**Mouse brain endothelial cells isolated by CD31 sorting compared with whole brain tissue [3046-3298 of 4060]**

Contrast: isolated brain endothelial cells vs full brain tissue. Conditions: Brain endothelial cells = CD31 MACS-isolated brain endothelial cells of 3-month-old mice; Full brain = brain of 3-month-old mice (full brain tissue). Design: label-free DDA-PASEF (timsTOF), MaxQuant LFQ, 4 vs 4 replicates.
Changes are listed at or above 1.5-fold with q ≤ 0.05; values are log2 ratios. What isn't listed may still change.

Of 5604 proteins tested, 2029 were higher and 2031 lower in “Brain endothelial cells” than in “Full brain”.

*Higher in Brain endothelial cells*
gene	name	log2_fold_change	q
Mertk	Tyrosine-protein kinase Mer	+1.2	0.002
Lamtor1	Ragulator complex protein LAMTOR1	+1.2	2e-05
Jam2	Junctional adhesion molecule B	+1.2	0.0001
Tmed2	Transmembrane emp24 domain-containing protein 2	+1.1	7e-05
Ints14	Integrator complex subunit 14	+1.1	0.01
Slc27a1	Long-chain fatty acid transport protein 1	+1.1	4e-05
Hnrnpa3	Heterogeneous nuclear ribonucleoprotein A3	+1.1	0.0001
Mpdu1	Mannose-P-dolichol utilization defect 1 protein	+1.1	1e-05
Erp29	Endoplasmic reticulum resident protein 29	+1.1	1e-05
Surf1	Surfeit locus protein 1	+1.1	0.0002
Stim1	Stromal interaction molecule 1	+1.1	6e-07
Poglut1	Protein O-glucosyltransferase 1	+1.1	4e-05
Scaf1	Splicing factor, arginine/serine-rich 19	+1.1	0.007
Cgn	Cingulin	+1.1	0.002
Lsm2	U6 snRNA-associated Sm-like protein LSm2	+1.1	8e-07
Nt5c2	Cytosolic purine 5'-nucleotidase	+1.1	2e-05
Exosc5	Exosome complex component RRP46	+1.1	0.009
Gpcpd1	Glycerophosphocholine phosphodiesterase GPCPD1	+1.1	7e-05
Acaa1a/Acaa1b	3-ketoacyl-CoA thiolase A, peroxisomal	+1.1	6e-07
Galc	Galactocerebrosidase	+1.1	3e-05
Sh3glb1	Endophilin-B1	+1.1	6e-06
Erbin	Erbin	+1.1	3e-05
Hm13	Signal peptide peptidase	+1.1	0.01
Rps28	Small ribosomal subunit protein eS28	+1.1	0.001
Fam114a1	Protein Noxp20	+1.1	0.02
Trrap	Transformation/transcription domain-associated protein	+1.1	0.0005
Mydgf	Myeloid-derived growth factor	+1.1	1e-05
Lsm4	U6 snRNA-associated Sm-like protein LSm4	+1.1	4e-05
Etfa	Electron transfer flavoprotein subunit alpha, mitochondrial	+1.1	2e-06
Cyp2j9	unspecific monooxygenase	+1.1	0.0002
Wapl	Wings apart-like protein homolog	+1.1	0.02
Hscb	Iron-sulfur cluster co-chaperone protein HscB	+1.1	0.0003
Tnks1bp1	182 kDa tankyrase-1-binding protein	+1.1	3e-06
Acot2	Acyl-coenzyme A thioesterase 2, mitochondrial	+1.1	4e-05
Sarnp	SAP domain-containing ribonucleoprotein	+1.1	3e-06
Iscu	Iron-sulfur cluster assembly enzyme ISCU	+1.1	0.01
Mrpl41	Large ribosomal subunit protein mL41	+1.1	3e-05
Tut1	Speckle targeted PIP5K1A-regulated poly(A) polymerase	+1.1	0.008
Bcap29	B-cell receptor-associated protein 29	+1.1	6e-06
Copg1	Coatomer subunit gamma-1	+1.1	1e-06
Ncor1	Nuclear receptor corepressor 1	+1.1	0.002
Inpp5b	Type II inositol 1,4,5-trisphosphate 5-phosphatase	+1.1	0.002
Spg21	Maspardin	+1.1	0.01
Rrm1	Ribonucleoside-diphosphate reductase large subunit	+1.1	0.01
Prpf19	Pre-mRNA-processing factor 19	+1.1	0.0005
Txlna	Alpha-taxilin	+1.1	0.03
Rpl32	Large ribosomal subunit protein eL32	+1.1	3e-06
Safb	Scaffold attachment factor B1	+1.1	0.0003
Ptgr3	Prostaglandin reductase-3	+1.1	3e-06
Vmp1	Vacuole membrane protein 1	+1.1	3e-05
Dpm1	Dolichol-phosphate mannosyltransferase subunit 1	+1.1	0.0003
Bptf	Bromodomain PHD finger transcription factor	+1.1	0.005
Atp13a1	Endoplasmic reticulum transmembrane helix translocase	+1.1	1e-05
Steep1	STING ER exit protein	+1.1	0.01
Rpl17	Large ribosomal subunit protein uL22	+1.1	2e-06
Cope	Coatomer subunit epsilon	+1.1	2e-06
Fam3c	Protein FAM3C	+1.1	0.001
Cyhr1	Cysteine and histidine-rich protein 1	+1.1	0.0003
Yif1b	Protein YIF1B	+1.1	0.0001
Puf60	Poly(U)-binding-splicing factor PUF60	+1.1	2e-06
Nelfa	Negative elongation factor A	+1.1	2e-05
Brms1l	Breast cancer metastasis-suppressor 1-like protein	+1.1	6e-05
Nqo2	Ribosyldihydronicotinamide dehydrogenase [quinone]	+1.1	1e-06
Tpd52l2	Tumor protein D54	+1.1	6e-07
Cnn3	Calponin-3	+1.1	2e-06
Nono	Non-POU domain-containing octamer-binding protein	+1.1	7e-05
Tardbp	TAR DNA-binding protein 43	+1.1	1e-05
Acox1	Peroxisomal acyl-coenzyme A oxidase 1	+1.1	4e-06
Selenot	Thioredoxin reductase-like selenoprotein T	+1.1	0.0002
Rbm15	RNA-binding protein 15	+1.1	0.0002
Scamp2	Secretory carrier-associated membrane protein 2	+1.1	2e-05
Eef1a1	Elongation factor 1-alpha 1	+1.1	2e-06
Slc33a1	Acetyl-coenzyme A transporter 1	+1.1	0.005
Slc3a2	Amino acid transporter heavy chain SLC3A2	+1.1	4e-05
Tex264	Testis-expressed protein 264 homolog	+1.1	0.002
Srsf11	Serine and arginine-rich splicing factor 11	+1.1	0.0001
Erlin1	Erlin-1	+1.1	0.0006
Akap13	A-kinase anchor protein 13	+1.1	0.01
Ptprk	Receptor-type tyrosine-protein phosphatase kappa	+1.1	0.002
Acsl5	Long-chain-fatty-acid--CoA ligase 5	+1.1	1e-05
Mpdz	Multiple PDZ domain protein	+1.1	2e-05
Rexo2	Oligoribonuclease, mitochondrial	+1.1	2e-06
Cnpy3	Protein canopy homolog 3	+1.1	5e-06
Pygl	Glycogen phosphorylase, liver form	+1.1	0.004
Smarcb1	SWI/SNF-related matrix-associated actin-dependent regulator of chromatin subfamily B member 1	+1.1	5e-06
Ppp1r12b	Protein phosphatase 1 regulatory subunit 12B	+1.1	0.008
Cttnbp2nl	CTTNBP2 N-terminal-like protein	+1.1	0.02
Arcn1	Coatomer subunit delta	+1.1	2e-06
Sult1a1	Sulfotransferase 1A1	+1.1	0.04
Mmgt1	ER membrane protein complex subunit 5	+1.1	0.0002
Alg1	Chitobiosyldiphosphodolichol beta-mannosyltransferase	+1.1	0.0002
Kdm1a	Lysine-specific histone demethylase 1A	+1.1	0.0002
Cbfb	Core-binding factor subunit beta	+1.1	0.01
Sap18	Histone deacetylase complex subunit SAP18	+1.1	0.02
Emc10	ER membrane protein complex subunit 10	+1.1	2e-05
Pcyox1	Prenylcysteine oxidase 1	+1.1	5e-05
Ints5	Integrator complex subunit 5	+1.1	0.03
Nek9	Serine/threonine-protein kinase Nek9	+1.1	0.0001
Mtap	S-methyl-5'-thioadenosine phosphorylase	+1.1	3e-05
Rpl27a	Large ribosomal subunit protein uL15	+1.1	4e-06
Epb41	Protein 4.1	+1.1	4e-06
Hs2st1	Heparan sulfate 2-O-sulfotransferase 1	+1.1	0.0001
Psap	Prosaposin	+1.1	5e-06
Mlec	Malectin	+1.1	8e-06
Fmnl2	Formin-like protein 2	+1.1	9e-05
Chtop	Chromatin target of PRMT1 protein	+1.1	0.0003
Emb	Embigin	+1.1	0.0002
Senp7	Sentrin-specific protease 7	+1.0	0.007
Arfrp1	ADP-ribosylation factor-related protein 1	+1.0	0.02
Iws1	Protein IWS1 homolog	+1.0	0.02
Fam174a	Membrane protein FAM174A	+1.0	0.006
Fbxo6	F-box only protein 6	+1.0	3e-05
Aldh9a1	4-trimethylaminobutyraldehyde dehydrogenase	+1.0	2e-06
Kank4	KN motif and ankyrin repeat domain-containing protein 4	+1.0	0.0006
Chd4	Chromodomain-helicase-DNA-binding protein 4	+1.0	2e-06
Arl6ip5	PRA1 family protein 3	+1.0	0.0008
Rnf40	E3 ubiquitin-protein ligase BRE1B	+1.0	0.003
Ktn1	Kinectin	+1.0	1e-05
Lamtor3	Ragulator complex protein LAMTOR3	+1.0	0.0001
G3bp1	Ras GTPase-activating protein-binding protein 1	+1.0	2e-06
Rcn2	Reticulocalbin-2	+1.0	8e-07
Ctdsp1	Carboxy-terminal domain RNA polymerase II polypeptide A small phosphatase 1	+1.0	0.002
Eng	Endoglin	+1.0	0.01
Shmt2	Serine hydroxymethyltransferase, mitochondrial	+1.0	2e-05
Gstt3	Glutathione S-transferase theta-3	+1.0	0.0005
Snx3	Sorting nexin-3	+1.0	7e-06

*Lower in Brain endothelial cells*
gene	name	log2_fold_change	q
Dcun1d2	DCN1-like protein 2	-1.1	0.002
Mturn	Maturin	-1.1	0.002
Gak	Cyclin-G-associated kinase	-1.1	2e-06
Plcl1	Inactive phospholipase C-like protein 1	-1.1	8e-07
Wdr48	WD repeat-containing protein 48	-1.1	5e-06
Ankrd17	Ankyrin repeat domain-containing protein 17	-1.1	0.002
Cfap36	Cilia- and flagella-associated protein 36	-1.1	2e-06
Trappc5	Trafficking protein particle complex subunit 5	-1.1	1e-05
Pkm	Pyruvate kinase PKM	-1.1	3e-06
Rabep1	Rab GTPase-binding effector protein 1	-1.1	4e-06
Kpna6	Importin subunit alpha-7	-1.1	0.001
Ca2	Carbonic anhydrase 2	-1.1	2e-06
Rpl22l1	Ribosomal protein eL22-like 1	-1.1	0.0009
Vps13c	Intermembrane lipid transfer protein VPS13C	-1.1	3e-06
Cops8	COP9 signalosome complex subunit 8	-1.1	0.0002
Fbxo3	F-box only protein 3	-1.1	4e-06
Mycbp2	E3 ubiquitin-protein ligase MYCBP2	-1.1	0.0005
Ube3c	Ubiquitin-protein ligase E3C	-1.1	3e-05
Ankib1	Ankyrin repeat and IBR domain-containing protein 1	-1.1	0.0007
Txn	Thioredoxin	-1.1	0.0003
Tmem126a	Transmembrane protein 126A	-1.1	0.0003
Stam	Signal transducing adapter molecule 1	-1.1	8e-05
Cisd1	CDGSH iron-sulfur domain-containing protein 1	-1.1	3e-06
Gclc	Glutamate--cysteine ligase catalytic subunit	-1.1	2e-05
Nars1	Asparagine--tRNA ligase, cytoplasmic	-1.1	1e-05
Atp2b3	Calcium-transporting ATPase	-1.1	0.002
Cars1	Cysteine--tRNA ligase, cytoplasmic	-1.1	2e-05
Ahdc1	Transcription factor Gibbin	-1.1	0.01
Ppid	Peptidyl-prolyl cis-trans isomerase D	-1.0	1e-05
Dctn5	Dynactin subunit 5	-1.0	5e-05
Gucy1a2	Guanylate cyclase soluble subunit alpha-2	-1.0	6e-05
Idh3g	Isocitrate dehydrogenase [NAD] subunit gamma 1, mitochondrial	-1.0	6e-05
Gpi	Glucose-6-phosphate isomerase	-1.0	6e-05
Gemin5	Gem-associated protein 5	-1.0	0.01
Selenoi	Ethanolaminephosphotransferase 1	-1.0	0.03
Rpap1	RNA polymerase II-associated protein 1	-1.0	0.02
Tcp1	T-complex protein 1 subunit alpha	-1.0	1e-06
Ndufa6	NADH dehydrogenase [ubiquinone] 1 alpha subcomplex subunit 6	-1.0	0.0003
Ndufa7	NADH dehydrogenase [ubiquinone] 1 alpha subcomplex subunit 7	-1.0	0.008
Ptpra	Receptor-type tyrosine-protein phosphatase alpha	-1.0	2e-05
Mrs2	Magnesium transporter MRS2 homolog, mitochondrial	-1.0	0.0001
Gripap1	GRIP1-associated protein 1	-1.0	2e-06
Atp1a2	Sodium/potassium-transporting ATPase subunit alpha-2	-1.0	2e-06
Dyrk1a	Dual specificity tyrosine-phosphorylation-regulated kinase 1A	-1.0	0.0004
Cct7	T-complex protein 1 subunit eta	-1.0	2e-06
Calcoco1	Calcium-binding and coiled-coil domain-containing protein 1	-1.0	0.001
Spg7	Mitochondrial inner membrane m-AAA protease component paraplegin	-1.0	0.002
Fam136a	Protein FAM136A	-1.0	0.0008
Usp24	Ubiquitin carboxyl-terminal hydrolase 24	-1.0	1e-05
Vbp1	Prefoldin subunit 3	-1.0	1e-05
Acss2	Acetyl-coenzyme A synthetase, cytoplasmic	-1.0	0.004
Tgfbrap1	Transforming growth factor-beta receptor-associated protein 1	-1.0	2e-05
Arhgap26	Rho GTPase-activating protein 26	-1.0	4e-05
Stip1	Stress-induced-phosphoprotein 1	-1.0	6e-06
Trappc6b	Trafficking protein particle complex subunit 6B	-1.0	0.0002
Atg4b	Cysteine protease ATG4B	-1.0	0.0003
Ube2l3	Ubiquitin-conjugating enzyme E2 L3	-1.0	0.001
C1qa	Complement C1q subcomponent subunit A	-1.0	0.001
Slc44a1	Choline transporter-like protein 1	-1.0	5e-07
Nisch	Nischarin	-1.0	4e-06
Ythdf1	YTH domain-containing family protein 1	-1.0	0.006
Isca1	Iron-sulfur cluster assembly 1 homolog, mitochondrial	-1.0	0.0002
Efr3a	Protein EFR3 homolog A	-1.0	4e-05
Mthfd1l	Monofunctional C1-tetrahydrofolate synthase, mitochondrial	-1.0	3e-05
Ptgr2	Prostaglandin reductase 2	-1.0	0.0007
Agfg2	Arf-GAP domain and FG repeat-containing protein 2	-1.0	0.001
Rab10	Ras-related protein Rab-10	-1.0	0.0001
Skt	Sickle tail protein	-1.0	3e-05
Clcn6	H(+)/Cl(-) exchange transporter 6	-1.0	0.02
Gnpda1	Glucosamine-6-phosphate deaminase 1	-1.0	1e-05
Dctn1	Dynactin subunit 1	-1.0	8e-07
Pdhx	Pyruvate dehydrogenase protein X component, mitochondrial	-1.0	2e-05
Elp3	Elongator complex protein 3	-1.0	0.0001
Rfk	Riboflavin kinase	-1.0	0.002
Nudcd3	NudC domain-containing protein 3	-1.0	5e-06
Shoc2	Leucine-rich repeat protein SHOC-2	-1.0	0.002
Nmt1	Glycylpeptide N-tetradecanoyltransferase 1	-1.0	5e-05
Blmh	Bleomycin hydrolase	-1.0	2e-05
Gart	Trifunctional purine biosynthetic protein adenosine-3	-1.0	8e-06
Wfs1	Wolframin	-1.0	0.0005
Timm10b	Mitochondrial import inner membrane translocase subunit Tim10 B	-1.0	4e-05
Cds1	Phosphatidate cytidylyltransferase 1	-1.0	0.02
Ttc9c	Tetratricopeptide repeat protein 9C	-1.0	0.003
Eif4b	Eukaryotic translation initiation factor 4B	-1.0	0.0001
Impa1	Inositol monophosphatase 1	-1.0	2e-05
Clu	Clusterin	-1.0	2e-05
Grb2	Growth factor receptor-bound protein 2	-1.0	8e-05
Ipo11	Importin-11	-1.0	0.0002
Akt1s1	Proline-rich AKT1 substrate 1	-1.0	0.0007
Dlat	Dihydrolipoyllysine-residue acetyltransferase component of pyruvate dehydrogenase complex, mitochondrial	-1.0	7e-06
Rab3d	Ras-related protein Rab-3D	-1.0	0.004
Ubr3	E3 ubiquitin-protein ligase UBR3	-1.0	2e-05
Ddah1	N(G),N(G)-dimethylarginine dimethylaminohydrolase 1	-1.0	4e-06
Hgs	Hepatocyte growth factor-regulated tyrosine kinase substrate	-1.0	5e-06
Llgl1	Lethal(2) giant larvae protein homolog 1	-1.0	7e-06
Efr3b	Protein EFR3 homolog B	-1.0	3e-05
Entpd2	Ectonucleoside triphosphate diphosphohydrolase 2	-1.0	0.004
Dync1h1	Cytoplasmic dynein 1 heavy chain 1	-1.0	8e-07
Idh3a	Isocitrate dehydrogenase [NAD] subunit alpha, mitochondrial	-1.0	3e-05
Fntb	Protein farnesyltransferase subunit beta	-1.0	1e-05
Prdx2	Peroxiredoxin-2	-1.0	5e-05
Fh	Fumarate hydratase, mitochondrial	-1.0	0.0002
Ipo5	Importin-5	-1.0	1e-05
Mbnl2	Muscleblind-like protein 2	-1.0	0.03
Rraga	Ras-related GTP-binding protein A	-1.0	0.0004
Psmb1	Proteasome subunit beta type-1	-1.0	2e-06
Pgp	Glycerol-3-phosphate phosphatase	-1.0	1e-05
Eif4g3	Eukaryotic translation initiation factor 4 gamma 3	-1.0	5e-05
Pank4	4'-phosphopantetheine phosphatase	-1.0	5e-05
Strip2	Striatin-interacting proteins 2	-1.0	0.008
Plxna2	Plexin-A2	-1.0	0.0002
Itfg1	T-cell immunomodulatory protein	-1.0	0.0002
Drg2	Developmentally-regulated GTP-binding protein 2	-1.0	5e-05
Stambp	STAM-binding protein	-1.0	0.0002
Mrpl10	Large ribosomal subunit protein uL10m	-1.0	9e-05
Cycs	Cytochrome c, somatic	-1.0	0.002
Xpo7	Exportin-7	-1.0	1e-06
Suclg1	Succinate--CoA ligase [ADP/GDP-forming] subunit alpha, mitochondrial	-1.0	2e-05
Nck2	Cytoplasmic protein NCK2	-1.0	6e-05
Pnkd	Probable thioesterase PNKD	-1.0	0.002
Plpp3	Phospholipid phosphatase 3	-1.0	4e-05
Ppp2r2d	Serine/threonine-protein phosphatase 2A 55 kDa regulatory subunit B delta isoform	-1.0	7e-05
Ube2m	NEDD8-conjugating enzyme Ubc12	-1.0	3e-05
Septin7	Septin-7	-1.0	1e-05
Dtymk	Thymidylate kinase	-1.0	0.0003
Rab24	Ras-related protein Rab-24	-1.0	0.0001
Atp5mg	ATP synthase F(0) complex subunit g, mitochondrial	-0.9	1e-05